## A0A9L0SR64, Glutathione S-transferase in Equus caballus

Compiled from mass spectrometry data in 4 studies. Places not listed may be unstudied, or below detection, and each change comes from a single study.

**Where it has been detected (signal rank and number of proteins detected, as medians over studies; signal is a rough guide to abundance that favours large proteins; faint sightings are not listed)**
- seminal plasma	no. 91 of 550 (1 study)
- sperm	no. 99 of 180 (1 study)
- yolk sac fluid	no. 200 of 660 (1 study)
- synovial fluid	no. 380 of 670 (1 study)